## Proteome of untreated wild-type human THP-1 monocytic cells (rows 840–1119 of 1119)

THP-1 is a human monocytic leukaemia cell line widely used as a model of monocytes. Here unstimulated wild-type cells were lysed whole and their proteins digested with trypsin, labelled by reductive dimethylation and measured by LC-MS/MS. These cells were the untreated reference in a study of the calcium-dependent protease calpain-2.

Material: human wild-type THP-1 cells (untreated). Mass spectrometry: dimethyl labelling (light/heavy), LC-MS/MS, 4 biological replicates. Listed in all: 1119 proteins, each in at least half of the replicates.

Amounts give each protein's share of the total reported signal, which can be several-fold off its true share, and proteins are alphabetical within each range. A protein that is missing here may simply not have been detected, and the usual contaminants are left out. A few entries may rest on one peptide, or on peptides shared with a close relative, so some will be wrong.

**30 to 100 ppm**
gene_name	name
AASDHPPT	L-aminoadipate-semialdehyde dehydrogenase-phosphopantetheinyl transferase
ACADM	Medium-chain specific acyl-CoA dehydrogenase, mitochondrial
ACBD3	Golgi resident protein GCP60
ACSL4	Long-chain-fatty-acid--CoA ligase 4
AGFG1	Arf-GAP domain and FG repeat-containing protein 1
API5	Apoptosis inhibitor 5
CAD	Multifunctional protein CAD
CC2D1B	Coiled-coil and C2 domain-containing protein 1B
CD33	Myeloid cell surface antigen CD33
CLIC4	Chloride intracellular channel protein 4
CPSF7	Cleavage and polyadenylation specificity factor subunit 7
CPT1A	Carnitine O-palmitoyltransferase 1, liver isoform
CYBB	NADPH oxidase 2
DAZAP1	DAZ-associated protein 1
DDX24	ATP-dependent RNA helicase DDX24
DNAJB1	DnaJ homolog subfamily B member 1
DNM1L	Dynamin-1-like protein
EIF2B4	Translation initiation factor eIF2B subunit delta
EIF4E	Eukaryotic translation initiation factor 4E
ESPNL	Espin-like protein
FAM120A	Constitutive coactivator of PPAR-gamma-like protein 1
FBP1	Fructose-1,6-bisphosphatase 1
FMNL1	Formin-like protein 1
FNTA	Protein farnesyltransferase/geranylgeranyltransferase type-1 subunit alpha
G3BP2	Ras GTPase-activating protein-binding protein 2
GGT1/GGT2P/GGT3P	Glutathione hydrolase 1 proenzyme
GNAI2	Guanine nucleotide-binding protein G(i) subunit alpha-2
GRPEL1	GrpE protein homolog 1, mitochondrial
HUWE1	E3 ubiquitin-protein ligase HUWE1
IL1B	Interleukin-1 beta
KPNA2	Importin subunit alpha-1
MANF	Mesencephalic astrocyte-derived neurotrophic factor
MMP14	Matrix metalloproteinase-14
MPRIP	Myosin phosphatase Rho-interacting protein
MSH6	DNA mismatch repair protein Msh6
MYO1F/MYO1E	Unconventional myosin-If
NAXE	NAD(P)H-hydrate epimerase
NDRG1	Protein NDRG1
PEA15	Astrocytic phosphoprotein PEA-15
PFKP	ATP-dependent 6-phosphofructokinase, platelet type
PLEKHO2	Pleckstrin homology domain-containing family O member 2
PPP5C	Serine/threonine-protein phosphatase 5
PPRC1	Peroxisome proliferator-activated receptor gamma coactivator-related protein 1
PRPF40A	Pre-mRNA-processing factor 40 homolog A
PRPF6	Pre-mRNA-processing factor 6
PRRC2A	Protein PRRC2A
PSIP1	PC4 and SFRS1-interacting protein
PURB	Transcriptional regulator protein Pur-beta
PYGL/PYGM/PYGB	Glycogen phosphorylase, liver form
PYM1	Partner of Y14 and mago
RAB5C	Ras-related protein Rab-5C
RBBP7	Histone-binding protein RBBP7
RBM15	RNA-binding protein 15
RDX	Radixin
RPL13A/RPL13AP3	Large ribosomal subunit protein uL13
RPL34	Large ribosomal subunit protein eL34
RPL35	Large ribosomal subunit protein uL29
RPL35A	Large ribosomal subunit protein eL33
RPS18	Small ribosomal subunit protein uS13
RRBP1	Ribosome-binding protein 1
SCARB2	Lysosome membrane protein 2
SEC24C	Protein transport protein Sec24C
SIRPA	Tyrosine-protein phosphatase non-receptor type substrate 1
SMARCC1	SWI/SNF complex subunit SMARCC1
SMC3	Structural maintenance of chromosomes protein 3
SNRPA1	U2 small nuclear ribonucleoprotein A'
SPAG9	C-Jun-amino-terminal kinase-interacting protein 4
SPATS2L	SPATS2-like protein
SPN	Leukosialin
SRM	Spermidine synthase
SRSF5	Serine/arginine-rich splicing factor 5
TES	Testin
TGOLN2	Trans-Golgi network integral membrane protein 2
TMED4	Transmembrane emp24 domain-containing protein 4
TMX3	Protein disulfide-isomerase TMX3
TOR1AIP2	Torsin-1A-interacting protein 2
TUBA4A	Tubulin alpha-4A chain
UPF1	Regulator of nonsense transcripts 1
WASHC2C	WASH complex subunit 2C
WDR12	Ribosome biogenesis protein WDR12
WDR5	WD repeat-containing protein 5
WTAP	Pre-mRNA-splicing regulator WTAP
YY1	Transcriptional repressor protein YY1
ZC3H11A/ZC3H11B	Zinc finger CCCH domain-containing protein 11A
ZC3H4	Zinc finger CCCH domain-containing protein 4

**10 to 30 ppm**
gene	protein
ACAP2	Arf-GAP with coiled-coil, ANK repeat and PH domain-containing protein 2
ACSL3	Fatty acid CoA ligase Acsl3
ACTL6A	Actin-like protein 6A
AP1B1	AP-1 complex subunit beta-1
APMAP	Adipocyte plasma membrane-associated protein
ARF4	ADP-ribosylation factor 4
ATP5ME	ATP synthase F(0) complex subunit e, mitochondrial
ATP5PB	ATP synthase peripheral stalk subunit b, mitochondrial
BAG3	BAG family molecular chaperone regulator 3
BRI3BP	BRI3-binding protein
CAMK2D	Calcium/calmodulin-dependent protein kinase type II subunit delta
CASP1/CARD16	Caspase-1
CDC20	Cell division cycle protein 20 homolog
CMPK1	UMP-CMP kinase
CNDP2	Cytosolic non-specific dipeptidase
CORO7	Coronin-7
CS	Citrate synthase, mitochondrial
CTSH	Pro-cathepsin H
CUL4B	Cullin-4B
CWC15	Spliceosome-associated protein CWC15 homolog
DARS2	Aspartate--tRNA ligase, mitochondrial
DENR	Density-regulated protein
DGKZ	Diacylglycerol kinase zeta
DIDO1	Death-inducer obliterator 1
DOCK8	Dedicator of cytokinesis protein 8
EIF1/EIF1B	Eukaryotic translation initiation factor 1
EIF3E	Eukaryotic translation initiation factor 3 subunit E
EML2	Echinoderm microtubule-associated protein-like 2
ENSA	Alpha-endosulfine
ERLIN1	Erlin-1
FCGR1BP/FCGR1A	Putative high affinity immunoglobulin gamma Fc receptor IB
FLII	Protein flightless-1 homolog
GALK1	Galactokinase
GFM1	Elongation factor G, mitochondrial
GLRX3	Glutaredoxin-3
GTF2F2	General transcription factor IIF subunit 2
HDAC2	Histone deacetylase 2
HMGN5	High mobility group nucleosome-binding domain-containing protein 5
HPCAL1/HPCA/NCALD	Hippocalcin-like protein 1
HPRT1	Hypoxanthine-guanine phosphoribosyltransferase
HSD17B10	3-hydroxyacyl-CoA dehydrogenase type-2
HTATSF1	17S U2 SnRNP complex component HTATSF1
IGF2BP2	Insulin-like growth factor 2 mRNA-binding protein 2
ILK	Scaffold protein ILK
ILKAP	Integrin-linked kinase-associated serine/threonine phosphatase 2C
IPO5	Importin-5
ITGA5	Integrin alpha-5
ITPR1	Inositol 1,4,5-trisphosphate-gated calcium channel ITPR1
KIF2A	Kinesin-like protein KIF2A
KLC1	Kinesin light chain 1
KTN1	Kinectin
LARP1	La-related protein 1
LBR	Delta(14)-sterol reductase LBR
LCP2	Lymphocyte cytosolic protein 2
LEO1	RNA polymerase-associated protein LEO1
LUC7L3	Luc7-like protein 3
MARCKSL1	MARCKS-related protein
ME2	NAD-dependent malic enzyme, mitochondrial
MICAL1	[F-actin]-monooxygenase MICAL1
MYADM	Myeloid-associated differentiation marker
NFKB2	Nuclear factor NF-kappa-B p100 subunit
NMI	N-myc-interactor
NPLOC4	Nuclear protein localization protein 4 homolog
NSF	Vesicle-fusing ATPase
NT5DC1	5'-nucleotidase domain-containing protein 1
NUP210	Nuclear pore membrane glycoprotein 210
OCIAD1	OCIA domain-containing protein 1
OSTF1	Osteoclast-stimulating factor 1
P4HA1	Prolyl 4-hydroxylase subunit alpha-1
PCM1	Pericentriolar material 1 protein
PDHX	Pyruvate dehydrogenase protein X component, mitochondrial
PDS5B	Sister chromatid cohesion protein PDS5 homolog B
PGRMC2	Membrane-associated progesterone receptor component 2
PICALM	Phosphatidylinositol-binding clathrin assembly protein
PLCG2	1-phosphatidylinositol 4,5-bisphosphate phosphodiesterase gamma-2
PLRG1	Pleiotropic regulator 1
PNPT1	Polyribonucleotide nucleotidyltransferase 1, mitochondrial
POLE3	DNA polymerase epsilon subunit 3
PPP1R7	Protein phosphatase 1 regulatory subunit 7
PPP3CA/PPP3CB	Protein phosphatase 3 catalytic subunit alpha
PPP4R2	Serine/threonine-protein phosphatase 4 regulatory subunit 2
PRKAR2A	cAMP-dependent protein kinase type II-alpha regulatory subunit
PRKCD	Protein kinase C delta type
PSMC4	26S proteasome regulatory subunit 6B
PSMD4	26S proteasome non-ATPase regulatory subunit 4
RAB10	Ras-related protein Rab-10
RAB11A/RAB11B	Ras-related protein Rab-11A
RAB27A	Ras-related protein Rab-27A
RAB35	Ras-related protein Rab-35
RAB8A	Ras-related protein Rab-8A
RAD50	DNA repair protein RAD50
RANBP3	Ran-binding protein 3
RBM17	Splicing factor 45
RGS10	Regulator of G-protein signaling 10
RP2	Protein XRP2
RPS23	Small ribosomal subunit protein uS12
RRM1	Ribonucleoside-diphosphate reductase large subunit
SAMM50	Sorting and assembly machinery component 50 homolog
SCAF4	SR-related and CTD-associated factor 4
SDCBP	Syntenin-1
SEC13	Protein SEC13 homolog
SEC22B	Vesicle-trafficking protein SEC22b
SEC24D	Protein transport protein Sec24D
SEC61A1	Protein transport protein Sec61 subunit alpha isoform 1
SEC63	Translocation protein SEC63 homolog
SELENOH	Selenoprotein H
SF3B4	Splicing factor 3B subunit 4
SLC38A10	Solute carrier family 38 member 10
SMC1A	Structural maintenance of chromosomes protein 1A
SMC2	Structural maintenance of chromosomes protein 2
SNW1	SNW domain-containing protein 1
SPTAN1	Spectrin alpha chain, non-erythrocytic 1
SRPRA	Signal recognition particle receptor subunit alpha
SRRM2	Serine/arginine repetitive matrix protein 2
STT3B	Dolichyl-diphosphooligosaccharide--protein glycosyltransferase subunit STT3B
TAF15	TATA-binding protein-associated factor 2N
TCEAL3/TCEAL5/TCEAL6	Transcription elongation factor A protein-like 3
TCERG1	Transcription elongation regulator 1
TEX264	Testis-expressed protein 264
TIPRL	TIP41-like protein
TPD52	Tumor protein D52
TRIM33	E3 ubiquitin-protein ligase TRIM33
TWF2	Twinfilin-2
UBE2K	Ubiquitin-conjugating enzyme E2 K
USP7	Ubiquitin carboxyl-terminal hydrolase 7
VPS26A	Vacuolar protein sorting-associated protein 26A
VPS29	Vacuolar protein sorting-associated protein 29
WDR77	Methylosome protein WDR77
ZNF436	Zinc finger protein 436
ZRANB2	Zinc finger Ran-binding domain-containing protein 2

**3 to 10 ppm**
gene_name	protein_name
ABRAXAS2	BRISC complex subunit Abraxas 2
AP2M1	AP-2 complex subunit mu
ARHGAP30	Rho GTPase-activating protein 30
BAG6	Large proline-rich protein BAG6
BPNT1	3'(2'),5'-bisphosphate nucleotidase 1
C5AR1	C5a anaphylatoxin chemotactic receptor 1
CFDP1	Craniofacial development protein 1
CNOT10	CCR4-NOT transcription complex subunit 10
CNOT3	CCR4-NOT transcription complex subunit 3
COL6A1	Collagen alpha-1(VI) chain
CSTB	Cystatin-B
DAD1	Dolichyl-diphosphooligosaccharide--protein glycosyltransferase subunit DAD1
DDAH2	Putative hydrolase DDAH2
DPP9	Dipeptidyl peptidase 9
EIF4G2	Eukaryotic translation initiation factor 4 gamma 2
ERH	Enhancer of rudimentary homolog
FKBP5	Peptidyl-prolyl cis-trans isomerase FKBP5
FN1	Fibronectin
GFPT1	Glutamine--fructose-6-phosphate aminotransferase [isomerizing] 1
HOMER3	Homer protein homolog 3
KCNB2/KCNB1	Potassium voltage-gated channel subfamily B member 2
LAPTM5	Lysosomal-associated transmembrane protein 5
MYO9B	Unconventional myosin-IXb
NCF2	Neutrophil cytosol factor 2
NECAP2	Adaptin ear-binding coat-associated protein 2
NIBAN2	Protein Niban 2
NIFK	MKI67 FHA domain-interacting nucleolar phosphoprotein
OPA1	Dynamin-like GTPase OPA1, mitochondrial
OXSR1	Serine/threonine-protein kinase OSR1
PCNA	Proliferating cell nuclear antigen
PDHB	Pyruvate dehydrogenase E1 component subunit beta, mitochondrial
PRMT5	Protein arginine N-methyltransferase 5
PTPN12	Tyrosine-protein phosphatase non-receptor type 12
RAD21	Double-strand-break repair protein rad21 homolog
RCC2	Protein RCC2
RIN3	Ras and Rab interactor 3
RRP1	Ribosomal RNA processing protein 1 homolog A
SEPTIN7	Septin-7
SETD3	Actin-histidine N-methyltransferase
SFMBT2	Scm-like with four MBT domains protein 2
SUCLG2	Succinate--CoA ligase [GDP-forming] subunit beta, mitochondrial
SURF4	Surfeit locus protein 4
TSPYL5	Testis-specific Y-encoded-like protein 5
TTYH3	Protein tweety homolog 3
UBA6	Ubiquitin-like modifier-activating enzyme 6
USO1	General vesicular transport factor p115

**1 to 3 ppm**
gene	protein_name
ACOT7	Cytosolic acyl coenzyme A thioester hydrolase
ATP5F1C	ATP synthase F(1) complex subunit gamma, mitochondrial
BOD1L1	Biorientation of chromosomes in cell division protein 1-like 1
DNPH1	5-hydroxymethyl-dUMP N-hydrolase
MBP	Myelin basic protein
NAA15	N-alpha-acetyltransferase 15, NatA auxiliary subunit
NAPA/NAPB	Alpha-soluble NSF attachment protein
NCBP2	Nuclear cap-binding protein subunit 2
PTPN1	Tyrosine-protein phosphatase non-receptor type 1
RBM3	RNA-binding protein 3
SLTM	SAFB-like transcription modulator

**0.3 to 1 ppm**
gene	protein
CSK	Tyrosine-protein kinase CSK
LACTB	Serine beta-lactamase-like protein LACTB, mitochondrial
NOP2	28S rRNA (cytosine(4447)-C(5))-methyltransferase
NUFIP2	FMR1-interacting protein NUFIP2
NXF1	Nuclear RNA export factor 1
PQBP1	Polyglutamine-binding protein 1

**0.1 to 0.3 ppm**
symbol	protein_name
ARHGAP18	Rho GTPase-activating protein 18
MRPS31	Small ribosomal subunit protein mS31